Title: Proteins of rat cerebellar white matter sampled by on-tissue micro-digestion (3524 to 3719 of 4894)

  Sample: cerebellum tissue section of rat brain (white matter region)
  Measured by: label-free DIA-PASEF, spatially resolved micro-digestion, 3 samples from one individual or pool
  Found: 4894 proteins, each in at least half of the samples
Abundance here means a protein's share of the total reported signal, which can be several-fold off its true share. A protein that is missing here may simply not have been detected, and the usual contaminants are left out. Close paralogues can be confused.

3524. Coiled-coil domain containing 136 (Ccdc136) [A0A8I5ZKP3] [14 ppm]
3525. Autophagy related 2A (Atg2a) [A0A8I6A310] [14 ppm]
3526. LIM domain and actin-binding protein 1 (Lima1) [F1LR10] [14 ppm]
3527. Bridge-like lipid transfer protein family member 1 (Bltp1) [A0A096MJT6] [14 ppm]
3528. thioredoxin-disulfide reductase (NADPH) (Txnrd3) [A0A0G2K0G3] [14 ppm]
3529. Hydroxyacid-oxoacid transhydrogenase, mitochondrial (Adhfe1) [Q4QQW3] [14 ppm]
3530. RCG30892 (Tmem201) [A6IUC1] [14 ppm]
3531. Swi5-dependent recombination DNA repair protein 1 homolog (Sfr1) [Q6TXG9] [14 ppm]
3532. Inward rectifier potassium channel 16 (Kcnj16) [P52191] [14 ppm]
3533. DNA-directed RNA polymerase subunit beta (Polr2b) [A6JCV0] [14 ppm]
3534. Fibroblast growth factor receptor substrate 2 (Frs2) [A0A8I6A9E6] [14 ppm]
3535. Sodium channel regulatory subunit beta-4 (Scn4b) [Q7M730] [14 ppm]
3536. RGD1566320 (Predicted) (Smim26) [A6K766] [14 ppm]
3537. Inositol hexakisphosphate kinase 1 (Ip6k1) [Q9ESM0] [14 ppm]
3538. AP complex subunit sigma (Ap1s1) [A0A8I6ASY6] [14 ppm]
3539. Threonine synthase-like 2 (Thnsl2) [Q5M7T9] [14 ppm]
3540. Janus kinase and microtubule interacting protein 3 (Jakmip3) [D3ZXX4] [14 ppm]
3541. C-type lectin domain family 2 member L (Clec2l) [Q0ZCA7] [14 ppm]
3542. GTPase activating Rap/RanGAP domain-like 3 (Garnl3) [A0A0G2JX90] [14 ppm]
3543. Basal cell adhesion molecule (Bcam) [Q9ESS6] [14 ppm]
3544. Neurexin-1 (Nrxn1) [Q63372] [14 ppm]
3545. Serine incorporator 1 (Serinc1) [Q7TNK0] [14 ppm]
3546. ENSRNOG00000065048 [D3ZEN2] [14 ppm]
3547. Phosphatidylinositol 4-phosphate 5-kinase type-1 alpha (Pip5k1a) [D3ZSI8] [14 ppm]
3548. E3 ubiquitin-protein ligase Praja-2 (Pja2) [Q63364] [14 ppm]
3549. Ubiquitin carboxyl-terminal hydrolase 25 (Usp25) [A0A0G2JZL5] [14 ppm]
3550. MICAL-like protein 1 (Micall1) [D3ZQL6] [14 ppm]
3551. Nascent polypeptide associated complex subunit alpha (Naca) [M0R9L0] [14 ppm]
3552. Pyridoxal kinase (Pdxk) [O35331] [14 ppm]
3553. Guided entry of tail-anchored proteins factor CAMLG (Camlg) [Q6DGG9] [14 ppm]
3554. Synergin gamma (Synrg) [Q9JKC9] [14 ppm]
3555. Ras-specific guanine nucleotide-releasing factor 2 (Rasgrf2) [Q99JE4] [14 ppm, detected in 2 of 3]
3556. Nuclear pore complex protein Nup153 (Nup153) [P49791] [14 ppm]
3557. SNF-related serine/threonine-protein kinase (Snrk) [Q63553] [14 ppm]
3558. Transmembrane 9 superfamily member 2 (Tm9sf2) [Q66HG5] [14 ppm]
3559. Cytochrome P450 2D4 (Cyp2d4) [Q64680] [14 ppm]
3560. Glutamine amidotransferase-like class 1 domain-containing protein 1 (Gatd1) [A6HXV9] [14 ppm]
3561. TBC1 domain containing kinase (Tbck) [A0A0G2K9Q0] [14 ppm]
3562. IQ motif containing GTPase activating protein 1 (Iqgap1) [A0A8I6AJK7] [14 ppm]
3563. Membrane-associated phosphatidylinositol transfer protein 3 (Pitpnm3) [A0A8I5ZTJ8] [14 ppm]
3564. Electrogenic aspartate/glutamate antiporter SLC25A13, mitochondrial (Slc25a13) [F1LZW6] [14 ppm]
3565. Golgin subfamily A member 2 (Golga2) [Q62839] [14 ppm]
3566. Coiled-coil domain containing 177 (Ccdc177) [D4A8V2] [14 ppm]
3567. threonine--tRNA ligase (Tars3) [A0A8I6AAW1] [14 ppm]
3568. Cytochrome c oxidase assembly protein COX20, mitochondrial (Cox20) [A6JGE3] [14 ppm, detected in 2 of 3]
3569. E3 ubiquitin-protein ligase MIB1 (Mib1) [A6KNF0] [14 ppm]
3570. Roundabout guidance receptor 2 (Robo2) [A0A0G2JZA1] [14 ppm, detected in 2 of 3]
3571. Limbic system-associated membrane protein (Lsamp) [Q62813] [14 ppm]
3572. MAP/microtubule affinity-regulating kinase 3 (Mark3) [Q8VHF0] [14 ppm]
3573. Beclin-1 (Becn1) [Q91XJ1] [14 ppm]
3574. Similar to UV radiation resistance associated, isoform CRA_d (Uvrag) [A6I6F4] [14 ppm]
3575. Epidermal growth factor receptor kinase substrate 8 (Eps8) [F1M3L7] [13 ppm]
3576. Exosome complex exonuclease RRP44 (Dis3) [A6HU57] [13 ppm]
3577. Vacuolar protein sorting 13 homolog D (Vps13d) [A0A8I6G572] [13 ppm]
3578. Low-density lipoprotein receptor-related protein 2 (Lrp2) [P98158] [13 ppm]
3579. U1 small nuclear ribonucleoprotein 70 kDa (Snrnp70) [A0A8I6G5W4] [13 ppm]
3580. Volume-regulated anion channel subunit LRRC8D (Lrrc8d) [Q5U308] [13 ppm]
3581. Isobutyryl-CoA dehydrogenase, mitochondrial (Acad8) [A0A8I5ZQL5] [13 ppm]
3582. Large ribosomal subunit protein mL62 (Mrpl58) [A0A8I6GEF9] [13 ppm]
3583. tryptophan--tRNA ligase (Wars2) [A0A8I6ANK9] [13 ppm]
3584. 15-oxoprostaglandin 13-reductase (Ptgr3) [A6K5K8] [13 ppm]
3585. Kininogen-1 (Kng1) [P08934] [13 ppm]
3586. Merlin (Nf2) [Q63648] [13 ppm]
3587. La-related protein 7 (Larp7) [Q5XI01] [13 ppm]
3588. Bcl2-like 13 (Bcl2l13) [A0A8I6ABQ2] [13 ppm]
3589. Oxysterol-binding protein (Osbpl2) [A0A0G2K9B7] [13 ppm]
3590. lysophospholipase (Pnpla6) [A6KQ09] [13 ppm]
3591. Apolipoprotein A-II (Apoa2) [P04638] [13 ppm]
3592. Plexin-A3 (Plxna3) [D3ZPX4] [13 ppm]
3593. Golgi brefeldin A resistant guanine nucleotide exchange factor 1 (Gbf1) [F1M8X9] [13 ppm]
3594. Deoxyhypusine hydroxylase (Dohh) [Q5PPJ4] [13 ppm]
3595. CCR4-NOT transcription complex subunit 1 (Cnot1) [A0A8I6AG10] [13 ppm]
3596. Complex I intermediate-associated protein 30, mitochondrial (Ndufaf1) [A6HPG9] [13 ppm]
3597. H/ACA ribonucleoprotein complex subunit DKC1 (Dkc1) [P40615] [13 ppm]
3598. Similar to RIKEN cDNA 2610204K14 (Ramac) [A6JCH6] [13 ppm]
3599. Neudesin (Nenf) [Q6IUR5] [13 ppm]
3600. tRNA methyltransferase 10 homolog C (Trmt10c) [Q5U2R4] [13 ppm]
3601. Protein phosphatase 1 regulatory subunit 37 (Ppp1r37) [B2RYF1] [13 ppm]
3602. Zyg-11 family member B, cell cycle regulator (Zyg11b) [F1M8P2] [13 ppm]
3603. Fidgetin-like protein 1 (Fignl1) [Q6GX84] [13 ppm, detected in 2 of 3]
3604. Neurexin-2 (Nrxn2) [Q63374] [13 ppm]
3605. Zinc finger CCCH-type containing 7B (Zc3h7b) [A0A0G2K214] [13 ppm]
3606. HECT-type E3 ubiquitin transferase (Hecw2) [A6INZ4] [13 ppm]
3607. Nuclear cap-binding protein subunit 1 (Ncbp1) [Q56A27] [13 ppm]
3608. Serine/threonine-protein kinase PRP4 homolog (Prp4k) [Q5RKH1] [13 ppm]
3609. L-xylulose reductase (Dcxr) [Q920P0] [13 ppm]
3610. Nuclear inhibitor of protein phosphatase 1 (Ppp1r8) [A0A0G2JWS4] [13 ppm, detected in 2 of 3]
3611. Serine (Or cysteine) proteinase inhibitor, clade A (Alpha-1 antiproteinase, antitrypsin), member 4 (Serpina4) [F6Q5J8] [13 ppm]
3612. Large ribosomal subunit protein bL9m (Mrpl9) [Q641X9] [13 ppm]
3613. RNA-binding protein 26 (Rbm26) [D3ZRG7] [13 ppm]
3614. Aminopeptidase N (Anpep) [P15684] [13 ppm]
3615. Regulation of nuclear pre-mRNA domain-containing protein 1A (Rprd1a) [D4AAU4] [13 ppm]
3616. Conserved oligomeric Golgi complex subunit 3 (Cog3) [A0A8I6GJ60] [13 ppm]
3617. Uridine-cytidine kinase (Uckl1) [A0A8I6GA89] [13 ppm]
3618. MMS19 nucleotide excision repair protein (Mms19) [A0A8I5Y1K6] [13 ppm]
3619. Protein tyrosine phosphatase domain-containing protein 1 (Ptpdc1) [A6J6Y8] [13 ppm]
3620. Sterile alpha motif domain containing 9 like (Samd9l) [A0A0G2JVT8] [13 ppm]
3621. Hamartin (Tsc1) [Q9Z136] [13 ppm]
3622. Lysophospholipase D GDPD1 (Gdpd1) [Q0VGK4] [13 ppm]
3623. Ribosome quality control complex subunit NEMF (Nemf) [A0A8I6A2E1] [13 ppm, detected in 2 of 3]
3624. Kazrin (Kazn) [Q5FWS6] [13 ppm]
3625. Ribosomal protein S6 kinase (Rps6ka5) [A0A8I6A7D1] [13 ppm]
3626. Prkag2 [A0A8I5Y6F6] [13 ppm]
3627. Transcription factor p65 (Rela) [Q7TQN4] [13 ppm]
3628. 40-kDa huntingtin-associated protein (F8a1) [M0RDU0] [13 ppm]
3629. Glycerophosphodiester phosphodiesterase domain containing 2 (Predicted), isoform CRA_a (Gdpd2) [A6IQ87] [13 ppm]
3630. Homeobox protein cut-like 1 (Cux1) [P53565] [13 ppm]
3631. Perilipin 4 (Plin4) [M0R7S5] [13 ppm]
3632. Chromatin target of PRMT1 protein (Chtop) [Q498T2] [13 ppm]
3633. Apoptosis and caspase activation inhibitor (Aven) [A0A8I6G485] [13 ppm]
3634. ATP synthase mitochondrial F1 complex assembly factor 1 (Predicted), isoform CRA_a (Atpaf1) [A6JZ48] [13 ppm]
3635. FACT complex subunit SSRP1 (Ssrp1) [Q04931] [13 ppm]
3636. Methylosome protein WDR77 (Wdr77) [Q4QR85] [13 ppm]
3637. RNA binding protein fox-1 homolog 1 (Rbfox1) [A0A0G2JYU0] [13 ppm]
3638. Ninjurin-2 (Ninj2) [Q9JHE8] [13 ppm]
3639. Eukaryotic translation initiation factor 3, subunit M (Eif3m) [A0A8I5ZR56] [13 ppm]
3640. Rho guanine nucleotide exchange factor 17 (Arhgef17) [A0A0G2JXT9] [13 ppm]
3641. Large ribosomal subunit protein uL24m (Mrpl24) [Q66H47] [13 ppm]
3642. Geranylgeranyl pyrophosphate synthase (Ggps1) [Q6F596] [13 ppm]
3643. AFG1-like ATPase (Afg1l) [Q32PX9] [13 ppm]
3644. GMP reductase 1 (Gmpr) [Q9Z244] [13 ppm]
3645. Conserved oligomeric Golgi complex subunit 2 (Cog2) [A6KJ08] [13 ppm]
3646. tRNA N6-adenosine threonylcarbamoyltransferase, mitochondrial (Osgepl1) [Q4V7F3] [13 ppm]
3647. Treacle ribosome biogenesis factor 1 (Tcof1) [A0A8I6A9F9] [13 ppm]
3648. Cyp46a1 protein (Cyp46a1) [F7EN52] [13 ppm]
3649. Uncharacterized protein (C8h3orf18) [A6I2W8] [13 ppm]
3650. Phosphatase and actin regulator 4 (Phactr4) [A0A8I6AJP4] [13 ppm]
3651. GRAM domain containing 1B (Gramd1b) [A0A8I5ZLB1] [13 ppm]
3652. Glutamyl-tRNA(Gln) amidotransferase subunit A, mitochondrial (Qrsl1) [Q5FWT5] [13 ppm, detected in 2 of 3]
3653. Phosducin-like protein (Pdcl) [Q63737] [13 ppm]
3654. Brefeldin A-inhibited guanine nucleotide-exchange protein 1 (Arfgef1) [D4A631] [13 ppm]
3655. EFR3 homolog A (Efr3a) [A0A8I6ADR8] [13 ppm]
3656. Ecotropic viral integration site 2A (Evi2a) [A6HH89] [13 ppm]
3657. Exocyst complex component 1 (Exoc1) [A0A0G2K2V5] [13 ppm]
3658. RCG25895 (Mrps22) [A6I2B7] [13 ppm]
3659. RCG53787 (Pdcd2l) [A6JA87] [13 ppm]
3660. Kinesin light chain 4 (Klc4) [Q5PQM2] [13 ppm]
3661. Adhesion G protein-coupled receptor B3 (Adgrb3) [A6JJC3] [13 ppm]
3662. Importin subunit alpha-5 (Kpna1) [P83953] [13 ppm]
3663. Threonylcarbamoyl-AMP synthase (Yrdc) [Q499R4] [13 ppm, detected in 2 of 3]
3664. small monomeric GTPase (Rab33a) [A6JMQ7] [13 ppm]
3665. Ubiquinone biosynthesis protein COQ4 homolog, mitochondrial (Coq4) [Q4FZU1] [13 ppm]
3666. Transportin 2 (Importin 3, karyopherin beta 2b) (Predicted) (Tnpo2) [A6IY37] [13 ppm]
3667. Receptor-type tyrosine-protein phosphatase N2 (Ptprn2) [Q63475] [13 ppm]
3668. Protoporphyrinogen oxidase (Ppox) [A6JFW5] [13 ppm]
3669. DnaJ homolog subfamily A member 1 (Dnaja1) [P63036] [13 ppm]
3670. Guanine nucleotide-binding protein subunit gamma (Gng10) [Q3KRE3] [13 ppm, detected in 2 of 3]
3671. R3H domain containing 1 (R3hdm1) [A0A8I5ZLR3] [13 ppm, detected in 2 of 3]
3672. mitogen-activated protein kinase kinase kinase (Map3k5) [A0A8I6A280] [12 ppm]
3673. Multiple PDZ domain protein (Mpdz) [O55164] [12 ppm]
3674. Mitochondrial translational initiation factor 2 (Mtif2) [A0A8I5Y2H0] [12 ppm]
3675. Phosphatidylinositol 5-phosphate 4-kinase type-2 gamma (Pip4k2c) [O88370] [12 ppm]
3676. Intraflagellar transport protein 22 homolog (Ift22) [Q5FVJ7] [12 ppm]
3677. MIA SH3 domain ER export factor 2 (Mia2) [A0A0G2K2J9] [12 ppm]
3678. T-kininogen 1 (Map1) [P01048] [12 ppm]
3679. PERQ amino acid rich, with GYF domain 1 (Predicted) (Gigyf1) [A6J025] [12 ppm]
3680. Psip1 [A0A8I6AK62] [12 ppm]
3681. N-terminal kinase-like protein (Scyl1) [Q5M9F8] [12 ppm]
3682. COMM domain-containing protein 5 (Commd5) [Q9ERR2] [12 ppm]
3683. Leucine-rich repeat-containing protein 1 (Lrrc1) [Q6AXP5] [12 ppm]
3684. Ubiquitin-protein ligase E3B (Ube3b) [A0A0G2K0E7] [12 ppm]
3685. AP-3 complex subunit beta (Ap3b1) [A6I4W7] [12 ppm]
3686. Surfeit locus protein 1 (Surf1) [Q9QXU2] [12 ppm]
3687. Stathmin-3 (Stmn3) [Q9JHU6] [12 ppm]
3688. Pre-mRNA 3'-end-processing factor FIP1 (Fip1l1) [Q5U317] [12 ppm]
3689. DENN domain-containing protein 5A (Dennd5a) [G3V7Q0] [12 ppm]
3690. Longevity assurance homolog 2 (S. cerevisiae) (Cers2) [A6K2Y5] [12 ppm, detected in 2 of 3]
3691. Protein MON2 homolog (Mon2) [D3ZCG3] [12 ppm]
3692. Phagosome assembly factor 1 (Phaf1) [O08654] [12 ppm]
3693. Lipopolysaccharide-responsive and beige-like anchor protein (Lrba) [A0A0G2JYR4] [12 ppm]
3694. Selenide, water dikinase 1 (Sephs1) [A6JLZ8] [12 ppm]
3695. Noelin (Olfm1) [Q62609] [12 ppm, detected in 2 of 3]
3696. Nuclear ubiquitous casein and cyclin-dependent kinase substrate 1 (Nucks1) [Q9EPJ0] [12 ppm]
3697. DNA repair protein XRCC4 (Xrcc4) [A0A8I5Y5Z6] [12 ppm]
3698. Ankyrin repeat- and BTB/POZ domain-containing protein 3 (Abtb3) [D3Z9Y5] [12 ppm]
3699. Sodium/hydrogen exchanger 6 (Slc9a6) [D3ZJ86] [12 ppm]
3700. 5'-deoxyribose-5-phosphate lyase Ku70 (Xrcc6) [A0A8I5ZXI9] [12 ppm]
3701. Ras association (RalGDS/AF-6) and pleckstrin homology domains 1 (Raph1) [A0A8I6A272] [12 ppm]
3702. Islet cell autoantigen 1 (Ica1) [Q63054] [12 ppm]
3703. Stromal interaction molecule 2 (Predicted) (Stim2) [A6IJF3] [12 ppm]
3704. DnaJ heat shock protein family (Hsp40) member C13 (Dnajc13) [A0A8I6AFJ7] [12 ppm]
3705. Uqcc1 [A6KI66] [12 ppm]
3706. Protein diaphanous homolog 1 (Diaph1) [F1M775] [12 ppm]
3707. Coiled-coil domain-containing protein 141 (Ccdc141) [D3ZEY0] [12 ppm]
3708. Metabotropic glutamate receptor 2 (Grm2) [P31421] [12 ppm]
3709. Peroxisomal bifunctional enzyme (Ehhadh) [P07896] [12 ppm]
3710. CD166 antigen (Alcam) [O35112] [12 ppm]
3711. Serine/threonine-protein phosphatase 4 catalytic subunit (Ppp4c) [Q5BJ92] [12 ppm]
3712. Huntingtin-interacting protein K (Hypk) [A6HPP9] [12 ppm]
3713. Gigaxonin (Gan) [D3ZRI9] [12 ppm]
3714. Crystallin zeta like 1 (Cryzl1) [Q5XI39] [12 ppm]
3715. Small nuclear ribonucleoprotein D3 polypeptide (Snrpd3) [A0A8I5ZKE3] [12 ppm]
3716. Oxygen-dependent coproporphyrinogen-III oxidase, mitochondrial (Cpox) [Q3B7D0] [12 ppm]
3717. NACHT and WD repeat domain containing 2 (Nwd2) [A0A0G2JZT1] [12 ppm]
3718. Axin interactor, dorsalization-associated protein (Aida) [B1WBV1] [12 ppm]
3719. Pre-mRNA-splicing factor RBM22 (Rbm22) [Q4V7D7] [12 ppm]